## Q0Q5D9 – Globulin 1 in Triticum aestivum

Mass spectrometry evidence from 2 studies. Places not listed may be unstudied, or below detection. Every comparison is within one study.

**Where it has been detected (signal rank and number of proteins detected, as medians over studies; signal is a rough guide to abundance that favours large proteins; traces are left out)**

aleurone: #5 of 810 (1 study)
sub-aleurone: #6 of 710 (1 study)
starchy endosperm: #9 of 830 (1 study)
endosperm transfer cells: #32 of 900 (1 study)

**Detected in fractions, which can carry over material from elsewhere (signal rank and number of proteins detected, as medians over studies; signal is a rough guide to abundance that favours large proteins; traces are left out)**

grain flour, albumin/globulin extract: #58 of 430 (1 study)